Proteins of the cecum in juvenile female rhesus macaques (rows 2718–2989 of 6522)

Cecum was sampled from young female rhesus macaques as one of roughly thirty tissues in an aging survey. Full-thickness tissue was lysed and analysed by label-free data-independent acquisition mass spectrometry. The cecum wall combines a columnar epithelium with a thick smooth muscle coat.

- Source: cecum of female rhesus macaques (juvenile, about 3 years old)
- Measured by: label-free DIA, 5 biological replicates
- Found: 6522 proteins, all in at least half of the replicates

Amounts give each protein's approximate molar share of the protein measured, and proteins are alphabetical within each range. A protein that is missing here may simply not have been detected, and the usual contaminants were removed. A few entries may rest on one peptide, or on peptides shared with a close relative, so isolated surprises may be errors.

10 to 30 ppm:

| gene or accession | accession | protein name |
| --- | --- | --- |
| A0A0H4LDV5 | A0A0H4LDV5 | Immunglobulin light chain variable region |
| A0A1D5Q2L9 | A0A1D5Q2L9 |  |
| A0A1D5Q5K9 | A0A1D5Q5K9 |  |
| A0A1D5Q6N4 | A0A1D5Q6N4 |  |
| A0A1D5Q766 | A0A1D5Q766 |  |
| A0A1D5Q7E8 | A0A1D5Q7E8 |  |
| A0A1D5Q851 | A0A1D5Q851 |  |
| A0A1D5Q8E6 | A0A1D5Q8E6 |  |
| A0A1D5Q8L9 | A0A1D5Q8L9 |  |
| A0A1D5Q9F0 | A0A1D5Q9F0 |  |
| A0A1D5QAV1 | A0A1D5QAV1 |  |
| A0A1D5QBC4 | A0A1D5QBC4 | RNA-binding protein 3 |
| A0A1D5QBS2 | A0A1D5QBS2 |  |
| A0A1D5QC71 | A0A1D5QC71 |  |
| A0A1D5QFG0 | A0A1D5QFG0 |  |
| A0A1D5QFJ4 | A0A1D5QFJ4 |  |
| A0A1D5QFQ1 | A0A1D5QFQ1 |  |
| A0A1D5QG92 | A0A1D5QG92 |  |
| A0A1D5QGA5 | A0A1D5QGA5 |  |
| A0A1D5QH53 | A0A1D5QH53 |  |
| A0A1D5QIV4 | A0A1D5QIV4 |  |
| A0A1D5QKY0 | A0A1D5QKY0 |  |
| A0A1D5QLA4 | A0A1D5QLA4 |  |
| A0A1D5QMH5 | A0A1D5QMH5 |  |
| A0A1D5QNP8 | A0A1D5QNP8 |  |
| A0A1D5QQI5 | A0A1D5QQI5 |  |
| A0A1D5QTM7 | A0A1D5QTM7 |  |
| A0A1D5QUA2 | A0A1D5QUA2 |  |
| A0A1D5QUF7 | A0A1D5QUF7 |  |
| A0A1D5QW34 | A0A1D5QW34 |  |
| A0A1D5QWA3 | A0A1D5QWA3 |  |
| A0A1D5QYQ7 | A0A1D5QYQ7 |  |
| A0A1D5QZK4 | A0A1D5QZK4 |  |
| A0A1D5R143 | A0A1D5R143 |  |
| A0A1D5R4B0 | A0A1D5R4B0 |  |
| A0A1D5R5D9 | A0A1D5R5D9 |  |
| A0A1D5R6A0 | A0A1D5R6A0 |  |
| A0A1D5R6F9 | A0A1D5R6F9 |  |
| A0A1D5R7H0 | A0A1D5R7H0 |  |
| A0A1D5R7Q3 | A0A1D5R7Q3 |  |
| A0A1D5R942 | A0A1D5R942 |  |
| A0A1D5RAI8 | A0A1D5RAI8 |  |
| A0A1D5RD29 | A0A1D5RD29 |  |
| A0A1D5RHF9 | A0A1D5RHF9 | Interferon-induced transmembrane protein 1 |
| A0A1D5RJ26 | A0A1D5RJ26 |  |
| ABCC3 | F7F9V4 | ATP binding cassette subfamily C member 3 |
| ABHD10 | H9F4F9 | Palmitoyl-protein thioesterase ABHD10, mitochondrial |
| ABLIM1 | F6YH63 | Actin binding LIM protein 1 |
| ABRAXAS2 | F7EH83 | Abraxas 2, BRISC complex subunit |
| ACOT8 | F7G1E9 | Acyl-coenzyme A thioesterase 8 |
| ADISSP | F7HNY8 | Adipose-secreted signaling protein |
| AGRN | H9FU64 | Agrin |
| ALAD | H9EVD3 | Delta-aminolevulinic acid dehydratase |
| ALYREF | A0A1D5Q4N1 | Aly/REF export factor |
| APOB | A0A1D5QKX6 | Apolipoprotein B-100 |
| APOC2 | G7NMB2 | Apolipoprotein C-II |
| ATG5 | F7CGZ3 | Autophagy protein 5 |
| ATP2B1 | F7E3S4 | Calcium-transporting ATPase |
| BCKDHB | F6QJG4 | 3-methyl-2-oxobutanoate dehydrogenase (2-methylpropanoyl-transferring) |
| BCS1L | F7HF82 | Mitochondrial chaperone BCS1 |
| BTK | F7BGN5 | Mitochondrial import inner membrane translocase subunit |
| BVES | F7GJS4 | Popeye domain-containing protein 1 |
| C1S | H9FZ52 | Complement C1s subcomponent |
| CD2BP2 | F7EIB6 | CD2 cytoplasmic tail binding protein 2 |
| CENPV | H9Z660 | Centromere protein V |
| CFAP410 | F6X3Q2 | Cilia- and flagella-associated protein 410 |
| CGGBP1 | F7BWR7 | CGG triplet repeat-binding protein 1 |
| CHCHD1 | F6Q8D5 | Coiled-coil-helix-coiled-coil-helix domain containing 1 |
| CLIC2 | F6YUR9 | Chloride intracellular channel protein 2 |
| COASY | F6YL76 | Bifunctional coenzyme A synthase |
| COPE | A0A1D5QQ24 | Coatomer subunit epsilon |
| COPS7A | F6X4K2 | COP9 signalosome complex subunit 7a |
| COX1 | A0A088CEX3 | Cytochrome c oxidase subunit 1 |
| CPD | A0A1D5QF46 | Carboxypeptidase D |
| CTSH | F6R7P5 | Pro-cathepsin H |
| CYBA | F7D4K1 | Cytochrome b-245 light chain |
| DARS2 | F6UXG7 | Aspartate--tRNA ligase, mitochondrial |
| DCUN1D1 | A0A1D5R3Q5 | DCN1-like protein |
| DENND1C | F6WKA2 | DENN domain containing 1C |
| DNAJA2 | G7NP88 | DnaJ homolog subfamily A member 2 |
| DNAJC13 | F7FVF1 | DnaJ heat shock protein family (Hsp40) member C13 |
| DNAJC19 | F7H8X3 | Mitochondrial import inner membrane translocase subunit TIM14 |
| ECPAS | F7HE01 | Proteasome adapter and scaffold protein ECM29 |
| EFEMP2 | F6QSF0 | EGF-containing fibulin-like extracellular matrix protein 2 |
| EGK_00754 | G7MGZ5 | Epidermal growth factor receptor substrate 15 |
| EGK_01226 | G7MDH4 | U4/U6 small nuclear ribonucleoprotein Prp3 |
| EGK_01275 | G7MDL8 | Acyl-coenzyme A thioesterase THEM4 |
| EGK_03115 | G7N439 | Polymerase delta-interacting protein 3 |
| EGK_03985 | G7N7S8 | Transmembrane protein 43 |
| EGK_04344 | G7N6B3 | Acetoacetyl-CoA synthetase |
| EGK_04526 | G7N8A5 | PDZ GRASP-type domain-containing protein |
| EGK_04544 | G7N8C0 | Peptidyl-prolyl cis-trans isomerase |
| EGK_05434 | G7NAB2 | Dysferlin |
| EGK_07630 | G7NFP2 | Activating signal cointegrator 1 complex subunit 3 |
| EGK_07722 | G7NG68 | Endoplasmic reticulum metallopeptidase 1 |
| EGK_09461 | G7NJM3 | Probable cysteine--tRNA ligase, mitochondrial |
| EGK_10250 | G7NM24 | Peptidoglycan recognition protein 2 |
| EGK_10656 | G7NLJ7 | Ig-like domain-containing protein |
| EGK_11301 | G7MKC1 | N-alpha-acetyltransferase 50 |
| EGK_11375 | G7MKL4 | Mucin 13, cell surface associated |
| EGK_11560 | G7ML26 | Protein kinase C delta type |
| EGK_13404 | G7MNF1 | MICAL like 2 |
| EGK_13943 | G7MLW6 | Peroxisomal ATPase PEX1 |
| EGK_13993 | G7MM09 | Immediate early response 3-interacting protein 1 |
| EGK_15361 | G7MQE4 | Laminin subunit alpha-2 |
| EGK_16226 | G7MSA3 | RNA helicase |
| EGK_19037 | G7MZJ3 | RPE-spondin |
| EGK_19345 | G7N097 | Protein scribble homolog |
| EGK_20156 | G7N1C5 | Phospholysine phosphohistidine inorganic pyrophosphate phosphatase |
| EGK_21338 | G8F1L1 | Ig-like domain-containing protein |
| EIF2B1 | H9ETU6 | Translation initiation factor eIF2B subunit alpha |
| EIF2D | F7GX43 | Eukaryotic translation initiation factor 2D |
| EMC7 | F7GVU4 | Endoplasmic reticulum membrane protein complex subunit 7 |
| EML3 | H9FSH0 | Echinoderm microtubule-associated protein-like 3 |
| EPS8 | F6TUH1 | Epidermal growth factor receptor kinase substrate 8 |
| EPS8L2 | A0A1D5R0H5 | Epidermal growth factor receptor kinase substrate 8-like protein 2 |
| EPS8L3 | F7H5A6 | Epidermal growth factor receptor kinase substrate 8-like protein 3 |
| ERO1A | A0A1D5QIC4 | ERO1-like protein alpha |
| EXOSC6 | H9Z3C0 | Exosome complex component MTR3 |
| F1D892 | F1D892 | Anti-quaternary epitope monoclonal antibody light chain |
| F6Q574 | F6Q574 |  |
| F6REZ4 | F6REZ4 |  |
| F6SWU6 | F6SWU6 |  |
| F6TKK7 | F6TKK7 |  |
| F6WI08 | F6WI08 |  |
| F6WLR7 | F6WLR7 |  |
| F6X927 | F6X927 |  |
| F6XPG7 | F6XPG7 |  |
| F6YYC4 | F6YYC4 |  |
| F6Z9D7 | F6Z9D7 |  |
| F7ACM0 | F7ACM0 |  |
| F7B2E3 | F7B2E3 |  |
| F7BS81 | F7BS81 |  |
| F7FG46 | F7FG46 | Thioredoxin domain-containing protein 12 |
| F7FQQ0 | F7FQQ0 |  |
| F7GSE6 | F7GSE6 |  |
| F7GSM0 | F7GSM0 |  |
| F7GVF3 | F7GVF3 |  |
| F7GZF7 | F7GZF7 |  |
| F7H0J5 | F7H0J5 |  |
| F7H7B1 | F7H7B1 |  |
| F7HDI8 | F7HDI8 |  |
| F7HQL2 | F7HQL2 |  |
| F7HRG6 | F7HRG6 |  |
| FBXO7 | H9EXE7 | F-box only protein 7 |
| FCGRT | F7DS92 | IgG receptor FcRn large subunit p51 |
| FDFT1 | H9EUN1 | Squalene synthase |
| FECH | A0A1D5R8B8 | Ferrochelatase |
| FKBP10 | F7H5Q0 | peptidylprolyl isomerase |
| FN3KRP | F7FYS5 | protein-ribulosamine 3-kinase |
| G7MIC8 | G7MIC8 |  |
| G7MSK1 | G7MSK1 |  |
| GADD45GIP1 | G7NLC5 | Large ribosomal subunit protein mL64 |
| GBE1 | A0A1D5R8L3 | 1,4-alpha-glucan-branching enzyme |
| GDPD3 | F6SYN2 | Lysophospholipase D GDPD3 |
| GIMAP8 | F7FRE9 | GTPase IMAP family member 8 |
| GPAA1 | F6X2H5 | Glycosylphosphatidylinositol anchor attachment 1 |
| GPHN | H9FNK4 | Gephyrin |
| GREM2 | F7HBP1 | Gremlin |
| GRSF1 | F6WRU2 | G-rich sequence factor 1 |
| GSPT2 | H9FTH0 | Eukaryotic peptide chain release factor GTP-binding subunit ERF3B |
| GTPBP1 | A0A1D5REG1 | GTP-binding protein 1 |
| H1-1 | G7MR13 | H1.1 linker histone, cluster member |
| H9FRU4 | H9FRU4 |  |
| H9Z620 | H9Z620 |  |
| HIP1R | F6VW84 | Huntingtin-interacting protein 1-related protein |
| HLA-DMB | A0A1D5R396 | HLA class II histocompatibility antigen, DM beta chain |
| HOOK3 | F7GTC3 | Protein Hook homolog 3 |
| I2CY78 | I2CY78 |  |
| IPO4 | F7EHI7 | Importin 4 |
| IRF2BP2 | H9Z8K8 | Interferon regulatory factor 2-binding protein 2 isoform B |
| ITGAM | A0A1D5QVS1 | Integrin subunit alpha M |
| ITGB2 | F6QYS6 | Integrin beta |
| ITGB3 | F7FG54 | Integrin beta |
| ITGB5 | F7GE04 | Integrin beta |
| ITPR1 | F6PIT4 | Inositol 1,4,5-trisphosphate receptor |
| KCNMA1 | F7EYC7 | Calcium-activated potassium channel subunit alpha-1 |
| KLB | F7EWT5 | Klotho beta |
| LANCL2 | F6Q9A7 | LanC-like protein 2 |
| LOC708660 | F7HMW4 | Fatty-acid amide hydrolase 1 |
| LOC717946 | F6RQ47 | U8 snoRNA-decapping enzyme |
| LRRC40 | F6T4T3 | Leucine-rich repeat-containing protein 40 |
| LTC4S | H9FUE3 | Leukotriene C4 synthase |
| MACROH2A2 | F7GWS8 | Core histone macro-H2A |
| MAGOH | H9FUG0 | Protein mago nashi homolog |
| MAMDC2 | F7HRZ5 | MAM domain-containing protein 2 |
| Mamu-DPB | E3UVD9 | MHC class II antigen |
| Mamu-F | A0A238U3L5 | MHC class I protein |
| MAP1S | F7GCT2 | Microtubule-associated protein 1S |
| MAP2K2 | F7BMT0 | Dual specificity mitogen-activated protein kinase kinase 2 |
| MBL1 | F7H263 | Mannose-binding protein C |
| MECR | F6RDJ9 | Enoyl-[acyl-carrier-protein] reductase, mitochondrial |
| MGMT | F7B443 | Methylated-DNA--protein-cysteine methyltransferase |
| MRPL1 | F6UB30 | Large ribosomal subunit protein uL1m |
| MRPL34 | F6YJR8 | Large ribosomal subunit protein bL34m |
| MRPL38 | F7DAW8 | Large ribosomal subunit protein mL38 |
| MRPL47 | F6ZQ94 | Large ribosomal subunit protein uL29m |
| MRPS31 | F7FX49 | Small ribosomal subunit protein mS31 |
| MRPS33 | F7HBG1 | Small ribosomal subunit protein mS33 |
| MRPS34 | F6Y7X0 | 28S ribosomal protein S34, mitochondrial |
| MSH6 | F6UF63 | DNA mismatch repair protein |
| MTCH1 | F6RSL8 | Mitochondrial carrier homolog 1 |
| MUC1 | A0A1D5QQ43 | Mucin-1 |
| MYBBP1A | A0A1D5RBD3 | MYB binding protein 1a |
| MYCBP | A0A1D5QVN5 | MYC binding protein |
| MYG1 | F7HT82 | MYG1 exonuclease |
| NAA35 | F7FX53 | N-alpha-acetyltransferase 35, NatC auxiliary subunit |
| NCF2 | A0A1D5Q5M3 | Neutrophil cytosol factor 2 |
| NDUFAF3 | F6VXY8 | NADH dehydrogenase [ubiquinone] 1 alpha subcomplex assembly factor 3 |
| NECAP2 | F7G2X8 | NECAP endocytosis associated 2 |
| NEK9 | F6U7G5 | Serine/threonine-protein kinase Nek9 |
| NFIB | F6PST0 | Nuclear factor 1 |
| NOLC1 | A0A1D5R0X1 | Nucleolar and coiled-body phosphoprotein 1 |
| NPLOC4 | A0A1D5R7R2 | Nuclear protein localization protein 4 homolog |
| NRM | G7MRG0 | Nurim |
| NT5DC1 | F7G2B7 | 5'-nucleotidase domain-containing protein 1 |
| NUCB2 | H9EMB8 | Nucleobindin-2 |
| NUDT4 | H9EU90 | diphosphoinositol-polyphosphate diphosphatase |
| NUP210 | A0A1D5QGU5 | Nucleoporin 210 |
| NUP93 | G7NPT2 | Nuclear pore complex protein Nup93 |
| OARD1 | G7MP92 | ADP-ribose glycohydrolase OARD1 |
| P82317 | P82317 | Neutrophil defensin 2 |
| PAWR | F6WI71 | Pro-apoptotic WT1 regulator |
| PECAM1 | H9FVR0 | Platelet endothelial cell adhesion molecule |
| PEX14 | F7FS99 | Peroxisomal membrane protein PEX14 |
| PFDN5 | F7HTC8 | Prefoldin subunit 5 |
| PHGDH | F7DRL6 | D-3-phosphoglycerate dehydrogenase |
| PLAAT4 | A0A1D5Q266 | Phospholipase A and acyltransferase 4 |
| POLDIP2 | A0A1D5Q5R0 | Polymerase delta-interacting protein 2 |
| PPP2R5A | A0A1D5Q6M6 | Serine/threonine-protein phosphatase 2A 56 kDa regulatory subunit |
| PRPF31 | F6X6X6 | U4/U6 small nuclear ribonucleoprotein Prp31 |
| PRPF40A | F7GA20 | Pre-mRNA-processing factor 40 homolog A |
| PRPSAP1 | G7NGX7 | Phosphoribosyl pyrophosphate synthase-associated protein 1 |
| PSMB5 | G7MX33 | Proteasome subunit beta |
| RABL6 | F7GSI1 | RAB, member RAS onco family like 6 |
| RAVER1 | A0A1D5QSM2 | Intercellular adhesion molecule 3 |
| RBM25 | F7C691 | RNA-binding protein 25 |
| RPA3 | F6TGA8 | Replication protein A 14 kDa subunit |
| RPS6KA1 | A0A1D5QBJ3 | non-specific serine/threonine protein kinase |
| S100A13 | G7MDR8 | Protein S100-A13 |
| SAA4 | F6V9Q5 | Serum amyloid A protein |
| SAE1 | H9FND3 | SUMO-activating enzyme subunit 1 |
| SART3 | A0A1D5QID9 | Spliceosome associated factor 3, U4/U6 recycling protein |
| SCAMP3 | F6TUP0 | Secretory carrier-associated membrane protein |
| SCIN | F6T8Z7 | Scinderin |
| SCPEP1 | H9F6X6 | Carboxypeptidase |
| SCRN1 | H9EW42 | Secernin-1 isoform a |
| SF3B5 | F6X220 | Splicing factor 3B subunit 5 |
| SH3GLB1 | A0A1D5Q796 | Endophilin-B1 |
| SLC17A5 | G7MPQ9 | Sialin |
| SMAD4 | A0A1D5QTT6 | Mothers against decapentaplegic homolog |
| SNAPIN | F7HGD6 | SNARE-associated protein Snapin |
| SPON1 | H9EU02 | Spondin-1 |
| STAM | G7N1N9 | Signal transducing adapter molecule 1 |
| STXBP2 | A0A1D5R1L5 | Syntaxin binding protein 2 |
| TAOK1 | F7CMT6 | non-specific serine/threonine protein kinase |
| TAPBP | F6TWA1 | Tapasin |
| TIMM44 | F7HS29 | Mitochondrial import inner membrane translocase subunit TIM44 |
| TIPRL | H9ENJ3 | TIP41-like protein |
| TNPO2 | F6U5E9 | Transportin 2 |
| TOLLIP | A0A1D5RG89 | Toll-interacting protein |
| TPPP | F6YD17 | Tubulin polymerization-promoting protein |
| TRIM22 | B0F4M8 | Tripartite motif-containing protein 5 |
| TRNT1 | F7DSQ6 | CCA tRNA nucleotidyltransferase 1, mitochondrial |
| TXNRD2 | F6Q9R7 | thioredoxin-disulfide reductase (NADPH) |
| UMPS | F7H6L5 | Uridine 5'-monophosphate synthase |
| UNC119B | I0FGY1 | Protein unc-119 homolog B |
| WDR91 | H9FTE7 | WD repeat-containing protein 91 |
| WFS1 | F6Z3A4 | Wolframin |
| YAP1 | A0A1D5QLM0 | Yes1 associated transcriptional regulator |
| ZC3H15 | F7H9Q2 | Zinc finger CCCH domain-containing protein 15 |
| ZMPSTE24 | A0A1D5Q518 | CAAX prenyl protease |